## Protein content of naive CD4 T cells from mouse lymph nodes [1-250 of 4510]

Naive CD4 T cells were sorted by flow cytometry from the lymph nodes of control mice, and their whole-cell proteins were measured by tandem mass tag labelling and mass spectrometry. Naive T cells are small, quiescent lymphocytes that have not yet met their antigen and have little cytoplasm.

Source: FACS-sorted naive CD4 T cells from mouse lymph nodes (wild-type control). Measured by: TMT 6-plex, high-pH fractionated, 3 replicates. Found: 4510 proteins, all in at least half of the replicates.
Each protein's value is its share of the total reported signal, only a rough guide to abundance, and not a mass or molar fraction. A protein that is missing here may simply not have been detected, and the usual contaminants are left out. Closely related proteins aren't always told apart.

| Gene name | Accession | Description | Share (%) |
| --- | --- | --- | --- |
| H2bc18/H2bc4/H2bc9/… | Q64525 | Histone H2B type 2-B | 1.5 |
| Actg1 | P63260 | Actin, cytoplasmic 2 | 0.98 |
| Vim | P20152 | Vimentin | 0.94 |
| Myh9 | Q8VDD5 | Myosin-9 | 0.94 |
| Actn1 | Q7TPR4 | Alpha-actinin-1 | 0.82 |
| Lmnb1 | P14733 | Lamin-B1 | 0.53 |
| H4c1 | P62806 | Histone H4 | 0.51 |
| Lcp1 | Q61233 | Plastin-2 | 0.5 |
| Hnrnpf | Q9Z2X1 | Heterogeneous nuclear ribonucleoprotein F | 0.48 |
| Hnrnpa2b1 | O88569 | Heterogeneous nuclear ribonucleoproteins A2/B1 | 0.47 |
| Plec | Q9QXS1 | Plectin | 0.46 |
| Msn | P26041 | Moesin | 0.44 |
| Hnrnpm | Q9D0E1 | Heterogeneous nuclear ribonucleoprotein M | 0.43 |
| Anxa5 | P48036 | Annexin A5 | 0.43 |
| H3-3a/H3c2/H3c1/… | P84244 | Histone H3.3 | 0.42 |
| Hsp90ab1 | P11499 | Heat shock protein HSP 90-beta | 0.39 |
| Sptan1 | P16546 | Spectrin alpha chain, non-erythrocytic 1 | 0.38 |
| Flna | Q8BTM8 | Filamin-A | 0.38 |
| Hnrnpk | P61979 | Heterogeneous nuclear ribonucleoprotein K | 0.37 |
| Tln1 | P26039 | Talin-1 | 0.36 |
| Eif3a | P23116 | Eukaryotic translation initiation factor 3 subunit A | 0.34 |
| Atp5f1a | Q03265 | ATP synthase F(1) complex subunit alpha, mitochondrial | 0.34 |
| Sptbn1 | Q62261 | Spectrin beta chain, non-erythrocytic 1 | 0.33 |
| Cotl1 | Q9CQI6 | Coactosin-like protein | 0.33 |
| Pkm | P52480 | Pyruvate kinase PKM | 0.33 |
| Coro1a | O89053 | Coronin-1A | 0.31 |
| Tubb5/Tubb2b/Tubb2a/… | P99024 | Tubulin beta-5 chain | 0.3 |
| Vcp | Q01853 | Transitional endoplasmic reticulum ATPase | 0.29 |
| Hist1h2bp/H2bc12/H2bc3/… | Q8CGP2 | Histone H2B type 1-P | 0.28 |
| Hnrnpa3 | Q8BG05 | Heterogeneous nuclear ribonucleoprotein A3 | 0.27 |
| Arhgef1 | Q61210 | Rho guanine nucleotide exchange factor 1 | 0.27 |
| Rbmxl1 | Q91VM5 | RNA binding motif protein, X-linked-like-1 | 0.25 |
| Lmnb2 | P21619 | Lamin-B2 | 0.25 |
| Sfpq | Q8VIJ6 | Splicing factor, proline- and glutamine-rich | 0.24 |
| Tkt | P40142 | Transketolase | 0.24 |
| Tpr | F6ZDS4 | Nucleoprotein TPR | 0.23 |
| Dync1h1 | Q9JHU4 | Cytoplasmic dynein 1 heavy chain 1 | 0.22 |
| Eef2 | P58252 | Elongation factor 2 | 0.22 |
| Rps27a/Uba52/Ubb/… | P62983 | Ubiquitin-ribosomal protein eS31 fusion protein | 0.22 |
| Anxa6 | P14824 | Annexin A6 | 0.22 |
| Nono | Q99K48 | Non-POU domain-containing octamer-binding protein | 0.22 |
| Septin1 | P42209 | Septin-1 | 0.21 |
| Srsf1 | Q6PDM2 | Serine/arginine-rich splicing factor 1 | 0.21 |
| Eno1 | P17182 | Alpha-enolase | 0.21 |
| Hspa8 | P63017 | Heat shock cognate 71 kDa protein | 0.21 |
| Atp5f1b | P56480 | ATP synthase F(1) complex catalytic subunit beta, mitochondrial | 0.2 |
| Rpl6 | P47911 | Large ribosomal subunit protein eL6 | 0.2 |
| Uba1 | Q02053 | Ubiquitin-like modifier-activating enzyme 1 | 0.2 |
| Dhx15 | O35286 | ATP-dependent RNA helicase DHX15 | 0.2 |
| Tuba4a | P68368 | Tubulin alpha-4A chain | 0.19 |
| Samhd1 | Q60710 | Deoxynucleoside triphosphate triphosphohydrolase SAMHD1 | 0.19 |
| Sf3b3 | Q921M3 | Splicing factor 3B subunit 3 | 0.18 |
| Snrnp200 | Q6P4T2 | U5 small nuclear ribonucleoprotein 200 kDa helicase | 0.18 |
| Hspa5 | P20029 | Endoplasmic reticulum chaperone BiP | 0.18 |
| Ddx17 | Q501J6 | Probable ATP-dependent RNA helicase DDX17 | 0.18 |
| Rps3 | P62908 | Small ribosomal subunit protein uS3 | 0.18 |
| Lbr | Q3U9G9 | Delta(14)-sterol reductase LBR | 0.18 |
| Hnrnpu | Q8VEK3 | Heterogeneous nuclear ribonucleoprotein U | 0.18 |
| Cltc | Q68FD5 | Clathrin heavy chain 1 | 0.17 |
| Chd4 | Q6PDQ2 | Chromodomain-helicase-DNA-binding protein 4 | 0.16 |
| Khsrp | Q3U0V1 | Far upstream element-binding protein 2 | 0.16 |
| Fmnl1 | Q9JL26 | Formin-like protein 1 | 0.16 |
| Iqgap1 | Q9JKF1 | Ras GTPase-activating-like protein IQGAP1 | 0.16 |
| Dhx9 | O70133 | ATP-dependent RNA helicase A | 0.16 |
| Kbtbd11 | Q8BNW9 | Kelch repeat and BTB domain-containing protein 11 | 0.16 |
| Smarca5 | Q91ZW3 | SWI/SNF-related matrix-associated actin-dependent regulator of chromatin subfamily A member 5 | 0.16 |
| St13 | Q99L47 | Hsc70-interacting protein | 0.16 |
| Esyt1 | Q3U7R1 | Extended synaptotagmin-1 | 0.15 |
| Ptpn6 | P29351 | Tyrosine-protein phosphatase non-receptor type 6 | 0.15 |
| Snd1 | Q78PY7 | Staphylococcal nuclease domain-containing protein 1 | 0.15 |
| Dock2 | Q8C3J5 | Dedicator of cytokinesis protein 2 | 0.15 |
| Rpl8 | P62918 | Large ribosomal subunit protein uL2 | 0.15 |
| Rack1 | P68040 | Small ribosomal subunit protein RACK1 | 0.15 |
| Ptprc | P06800 | Receptor-type tyrosine-protein phosphatase C | 0.15 |
| Nup210 | Q9QY81 | Nuclear pore membrane glycoprotein 210 | 0.15 |
| Tpm3 | P21107 | Tropomyosin alpha-3 chain | 0.15 |
| Prpf8 | Q99PV0 | Pre-mRNA-processing-splicing factor 8 | 0.15 |
| Nop56 | Q9D6Z1 | Nucleolar protein 56 | 0.15 |
| Kpnb1 | P70168 | Importin subunit beta-1 | 0.14 |
| Rnf213 | E9Q555 | E3 ubiquitin-protein ligase RNF213 | 0.14 |
| Npm1 | Q61937 | Nucleophosmin | 0.14 |
| Atp2a3 | Q64518 | Sarcoplasmic/endoplasmic reticulum calcium ATPase 3 | 0.14 |
| H2-K1 | P01901 | H-2 class I histocompatibility antigen, K-B alpha chain | 0.14 |
| Hk1 | P17710 | Hexokinase-1 | 0.14 |
| Macroh2a1 | Q9QZQ8 | Core histone macro-H2A.1 | 0.14 |
| Actr3 | Q99JY9 | Actin-related protein 3 | 0.14 |
| Cct4 | P80315 | T-complex protein 1 subunit delta | 0.14 |
| Dnm2 | P39054 | Dynamin-2 | 0.13 |
| Eftud2 | O08810 | 116 kDa U5 small nuclear ribonucleoprotein component | 0.13 |
| Ezr | P26040 | Ezrin | 0.13 |
| Gcn1 | E9PVA8 | Stalled ribosome sensor GCN1 | 0.13 |
| H2ac20/Hist2h2aa1 | Q64523 | Histone H2A type 2-C | 0.13 |
| Tap2 | P36371 | Antigen peptide transporter 2 | 0.13 |
| Rps18 | P62270 | Small ribosomal subunit protein uS13 | 0.13 |
| Pdia3 | P27773 | Protein disulfide-isomerase A3 | 0.13 |
| Myo1g | Q5SUA5 | Unconventional myosin-Ig | 0.13 |
| Dock8 | Q8C147 | Dedicator of cytokinesis protein 8 | 0.13 |
| Sh3bp1 | P55194 | SH3 domain-binding protein 1 | 0.13 |
| Aco2 | Q99KI0 | Aconitate hydratase, mitochondrial | 0.13 |
| Hnrnpul2 | Q00PI9 | Heterogeneous nuclear ribonucleoprotein U-like protein 2 | 0.13 |
| Srrt | Q99MR6 | Serrate RNA effector molecule homolog | 0.13 |
| Rbm14 | Q8C2Q3 | RNA-binding protein 14 | 0.13 |
| Smc1a | Q9CU62 | Structural maintenance of chromosomes protein 1A | 0.13 |
| Matr3 | Q8K310 | Matrin-3 | 0.13 |
| Atic | Q9CWJ9 | Bifunctional purine biosynthesis protein ATIC | 0.12 |
| Hsp90aa1 | P07901 | Heat shock protein HSP 90-alpha | 0.12 |
| Ddx5 | Q61656 | Probable ATP-dependent RNA helicase DDX5 | 0.12 |
| Hcfc1 | Q61191 | Host cell factor 1 | 0.12 |
| Sun2 | Q8BJS4 | SUN domain-containing protein 2 | 0.12 |
| Macf1 | Q9QXZ0 | Microtubule-actin cross-linking factor 1, isoforms 1/2/3/4 | 0.12 |
| Slc25a5 | P51881 | ADP/ATP translocase 2 | 0.12 |
| Dsp | E9Q557 | Desmoplakin | 0.12 |
| Ppp2r1a | Q76MZ3 | Serine/threonine-protein phosphatase 2A 65 kDa regulatory subunit A alpha isoform | 0.12 |
| Psmc2 | P46471 | 26S proteasome regulatory subunit 7 | 0.12 |
| Cdipt | Q8VDP6 | CDP-diacylglycerol--inositol 3-phosphatidyltransferase | 0.12 |
| Baz1b | Q9Z277 | Tyrosine-protein kinase BAZ1B | 0.12 |
| Dars1 | Q922B2 | Aspartate--tRNA ligase, cytoplasmic | 0.12 |
| Smc3 | Q9CW03 | Structural maintenance of chromosomes protein 3 | 0.11 |
| Sdha | Q8K2B3 | Succinate dehydrogenase [ubiquinone] flavoprotein subunit, mitochondrial | 0.11 |
| Prpf6 | Q91YR7 | Pre-mRNA-processing factor 6 | 0.11 |
| Rcc2 | Q8BK67 | Protein RCC2 | 0.11 |
| Mdh1 | P14152 | Malate dehydrogenase, cytoplasmic | 0.11 |
| Ddx3x/D1Pas1 | Q62167 | ATP-dependent RNA helicase DDX3X | 0.11 |
| Cct3 | P80318 | T-complex protein 1 subunit gamma | 0.11 |
| Grap2 | O89100 | GRB2-related adaptor protein 2 | 0.11 |
| Cct2 | P80314 | T-complex protein 1 subunit beta | 0.11 |
| Me2 | Q99KE1 | NAD-dependent malic enzyme, mitochondrial | 0.11 |
| Cap1 | P40124 | Adenylyl cyclase-associated protein 1 | 0.11 |
| Tmpo | Q61033 | Lamina-associated polypeptide 2, isoforms alpha/zeta | 0.11 |
| Lta4h | P24527 | Leukotriene A-4 hydrolase | 0.11 |
| Smchd1 | Q6P5D8 | Structural maintenance of chromosomes flexible hinge domain-containing protein 1 | 0.11 |
| Wdr1 | O88342 | WD repeat-containing protein 1 | 0.11 |
| Uqcrc1 | Q9CZ13 | Cytochrome b-c1 complex subunit 1, mitochondrial | 0.11 |
| Sp100 | O35892 | Nuclear autoantigen Sp-100 | 0.11 |
| Psma1 | Q9R1P4 | Proteasome subunit alpha type-1 | 0.11 |
| Mta2 | Q9R190 | Metastasis-associated protein MTA2 | 0.11 |
| Cast | P51125 | Calpastatin | 0.11 |
| Vav1 | P27870 | Proto-oncogene vav | 0.11 |
| Hadha | Q8BMS1 | Trifunctional enzyme subunit alpha, mitochondrial | 0.11 |
| Hp1bp3 | Q3TEA8 | Heterochromatin protein 1-binding protein 3 | 0.1 |
| Dbnl | Q62418 | Drebrin-like protein | 0.1 |
| Dpp3 | Q99KK7 | Dipeptidyl peptidase 3 | 0.1 |
| Ddx39a | Q8VDW0 | ATP-dependent RNA helicase DDX39A | 0.1 |
| Hspa9 | P38647 | Stress-70 protein, mitochondrial | 0.1 |
| Atp1a1 | Q8VDN2 | Sodium/potassium-transporting ATPase subunit alpha-1 | 0.1 |
| Eif4a1 | P60843 | Eukaryotic initiation factor 4A-I | 0.1 |
| Pml | Q60953 | Protein PML | 0.1 |
| Rasal3 | Q8C2K5 | RAS protein activator like-3 | 0.1 |
| Gapdh | P16858 | Glyceraldehyde-3-phosphate dehydrogenase | 0.1 |
| Ldha/Ldhc | P06151 | L-lactate dehydrogenase A chain | 0.099 |
| Trim28 | Q62318 | Transcription intermediary factor 1-beta | 0.099 |
| Mdh2 | P08249 | Malate dehydrogenase, mitochondrial | 0.099 |
| Arhgap45 | Q3TBD2 | Rho GTPase-activating protein 45 | 0.099 |
| Phb1 | P67778 | Prohibitin 1 | 0.097 |
| Srsf2 | Q62093 | Serine/arginine-rich splicing factor 2 | 0.097 |
| Cct8 | P42932 | T-complex protein 1 subunit theta | 0.097 |
| Hnrnpl | Q8R081 | Heterogeneous nuclear ribonucleoprotein L | 0.097 |
| Zc3hav1 | Q3UPF5 | Zinc finger CCCH-type antiviral protein 1 | 0.097 |
| Ranbp2 | Q9ERU9 | E3 SUMO-protein ligase RanBP2 | 0.096 |
| Tra2b | P62996 | Transformer-2 protein homolog beta | 0.095 |
| Prps1 | Q9D7G0 | Ribose-phosphate pyrophosphokinase 1 | 0.095 |
| Eprs1 | Q8CGC7 | Bifunctional glutamate/proline--tRNA ligase | 0.095 |
| Sf3b1 | Q99NB9 | Splicing factor 3B subunit 1 | 0.094 |
| Eif4g1 | Q6NZJ6 | Eukaryotic translation initiation factor 4 gamma 1 | 0.094 |
| Api5 | O35841 | Apoptosis inhibitor 5 | 0.094 |
| Fn1 | P11276 | Fibronectin | 0.093 |
| Itgb2 | P11835 | Integrin beta-2 | 0.093 |
| Ddx46 | Q569Z5 | Probable ATP-dependent RNA helicase DDX46 | 0.093 |
| Vars1 | Q9Z1Q9 | Valine--tRNA ligase | 0.092 |
| Psmd3 | P14685 | 26S proteasome non-ATPase regulatory subunit 3 | 0.092 |
| Cpsf1 | Q9EPU4 | Cleavage and polyadenylation specificity factor subunit 1 | 0.091 |
| Eif4b | Q8BGD9 | Eukaryotic translation initiation factor 4B | 0.091 |
| Copa | Q8CIE6 | Coatomer subunit alpha | 0.091 |
| Pabpc1 | P29341 | Polyadenylate-binding protein 1 | 0.091 |
| Mtrex | Q9CZU3 | Exosome RNA helicase MTR4 | 0.09 |
| Hnrnpa1 | P49312 | Heterogeneous nuclear ribonucleoprotein A1 | 0.09 |
| Top2b | Q64511 | DNA topoisomerase 2-beta | 0.09 |
| Gdi1 | P50396 | Rab GDP dissociation inhibitor alpha | 0.09 |
| Septin7 | O55131 | Septin-7 | 0.09 |
| Ruvbl2 | Q9WTM5 | RuvB-like 2 | 0.09 |
| Ccdc88b | Q4QRL3 | Coiled-coil domain-containing protein 88B | 0.089 |
| Phb2 | O35129 | Prohibitin-2 | 0.088 |
| Sin3a | Q60520 | Paired amphipathic helix protein Sin3a | 0.088 |
| Rpl13 | P47963 | Large ribosomal subunit protein eL13 | 0.088 |
| Pfas | Q5SUR0 | Phosphoribosylformylglycinamidine synthase | 0.088 |
| Hnrnpc | Q9Z204 | Heterogeneous nuclear ribonucleoproteins C1/C2 | 0.088 |
| Rhoa/Rhoc | Q9QUI0 | Transforming protein RhoA | 0.088 |
| Srsf3 | P84104 | Serine/arginine-rich splicing factor 3 | 0.088 |
| Vps4b | P46467 | Vacuolar protein sorting-associated protein 4B | 0.087 |
| Rpl18 | P35980 | Large ribosomal subunit protein eL18 | 0.087 |
| Supt5h | O55201 | Transcription elongation factor SPT5 | 0.086 |
| Il16 | O54824 | Pro-interleukin-16 | 0.086 |
| Ubtf | P25976 | Nucleolar transcription factor 1 | 0.085 |
| Srrm2 | Q8BTI8 | Serine/arginine repetitive matrix protein 2 | 0.085 |
| Fasn | P19096 | Fatty acid synthase | 0.085 |
| Mthfd1 | Q922D8 | C-1-tetrahydrofolate synthase, cytoplasmic | 0.085 |
| Ganab | Q8BHN3 | Neutral alpha-glucosidase AB | 0.085 |
| Pdha1 | P35486 | Pyruvate dehydrogenase E1 component subunit alpha, somatic form, mitochondrial | 0.085 |
| Rasa3 | Q60790 | Ras GTPase-activating protein 3 | 0.085 |
| Rps9 | Q6ZWN5 | Small ribosomal subunit protein uS4 | 0.085 |
| Dnmt1 | P13864 | DNA (cytosine-5)-methyltransferase 1 | 0.084 |
| Nsfl1c | Q9CZ44 | NSFL1 cofactor p47 | 0.084 |
| Cnot1 | Q6ZQ08 | CCR4-NOT transcription complex subunit 1 | 0.084 |
| Eef1a1 | P10126 | Elongation factor 1-alpha 1 | 0.084 |
| Ncl | P09405 | Nucleolin | 0.084 |
| Hmgb2/Hmgb1 | P30681 | High mobility group protein B2 | 0.083 |
| Rac2/Rac1/Rac3 | Q05144 | Ras-related C3 botulinum toxin substrate 2 | 0.083 |
| Tapbp | Q9R233 | Tapasin | 0.083 |
| Fkbp4 | P30416 | Peptidyl-prolyl cis-trans isomerase FKBP4 | 0.083 |
| Tufm | Q8BFR5 | Elongation factor Tu, mitochondrial | 0.083 |
| Mcm6 | P97311 | DNA replication licensing factor MCM6 | 0.083 |
| Sart1 | Q9Z315 | U4/U6.U5 tri-snRNP-associated protein 1 | 0.082 |
| Fermt3 | Q8K1B8 | Fermitin family homolog 3 | 0.082 |
| Ptbp1 | P17225 | Polypyrimidine tract-binding protein 1 | 0.082 |
| Psma6 | Q9QUM9 | Proteasome subunit alpha type-6 | 0.082 |
| Polr2b | Q8CFI7 | DNA-directed RNA polymerase II subunit RPB2 | 0.081 |
| Gnai2 | P08752 | Guanine nucleotide-binding protein G(i) subunit alpha-2 | 0.081 |
| Uqcrc2 | Q9DB77 | Cytochrome b-c1 complex subunit 2, mitochondrial | 0.081 |
| Slc25a12 | Q8BH59 | Electrogenic aspartate/glutamate antiporter SLC25A12, mitochondrial | 0.08 |
| Ogdh | Q60597 | 2-oxoglutarate dehydrogenase complex component E1 | 0.08 |
| H2-D1/H2-L | P01899 | H-2 class I histocompatibility antigen, D-B alpha chain | 0.08 |
| Rpl4 | Q9D8E6 | Large ribosomal subunit protein uL4 | 0.08 |
| Inpp5d | Q9ES52 | Phosphatidylinositol 3,4,5-trisphosphate 5-phosphatase 1 | 0.08 |
| Cct5 | P80316 | T-complex protein 1 subunit epsilon | 0.08 |
| Rpl13a | P19253 | Large ribosomal subunit protein uL13 | 0.08 |
| Gsn | P13020 | Gelsolin | 0.08 |
| Rps8 | P62242 | Small ribosomal subunit protein eS8 | 0.08 |
| Cad | B2RQC6 | Multifunctional protein CAD | 0.079 |
| Coro7 | Q9D2V7 | Coronin-7 | 0.079 |
| Crlf3 | Q9Z2L7 | Cytokine receptor-like factor 3 | 0.079 |
| Capn1 | O35350 | Calpain-1 catalytic subunit | 0.079 |
| Rpl15 | Q9CZM2 | Large ribosomal subunit protein eL15 | 0.079 |
| Stat1 | P42225 | Signal transducer and activator of transcription 1 | 0.079 |
| Flnb | Q80X90 | Filamin-B | 0.079 |
| Gpd2 | Q64521 | Glycerol-3-phosphate dehydrogenase, mitochondrial | 0.079 |
| Glud1 | P26443 | Glutamate dehydrogenase 1, mitochondrial | 0.079 |
| Rars1 | Q9D0I9 | Arginine--tRNA ligase, cytoplasmic | 0.078 |
| Actr2 | P61161 | Actin-related protein 2 | 0.078 |
| Nup155 | Q99P88 | Nuclear pore complex protein Nup155 | 0.078 |
| Nup93 | Q8BJ71 | Nuclear pore complex protein Nup93 | 0.077 |
| Rps13 | P62301 | Small ribosomal subunit protein uS15 | 0.077 |
| Lmna | P48678 | Prelamin-A/C | 0.077 |
| Rps7 | P62082 | Small ribosomal subunit protein eS7 | 0.077 |
| Ubr4 | A2AN08 | E3 ubiquitin-protein ligase UBR4 | 0.077 |
| Hadhb | Q99JY0 | Trifunctional enzyme subunit beta, mitochondrial | 0.077 |
| Anxa11 | P97384 | Annexin A11 | 0.076 |
| Rigi | Q6Q899 | Antiviral innate immune response receptor RIG-I | 0.076 |
| Lrpprc | Q6PB66 | Leucine-rich PPR motif-containing protein, mitochondrial | 0.076 |
| Fkbp5 | Q64378 | Peptidyl-prolyl cis-trans isomerase FKBP5 | 0.076 |
| Rps4x | P62702 | Small ribosomal subunit protein eS4 | 0.076 |

Histones, cytoplasmic actin, vimentin and non-muscle myosin-9 lead the list, followed by several hnRNP splicing proteins, consistent with a small cell dominated by its nucleus and cortical cytoskeleton. The values are each protein's share of the total measured protein, not absolute amounts. Leukocyte-specific proteins such as plastin-2 (Lcp1), coronin-1A and septin-1 rank highly, as expected for lymphocytes.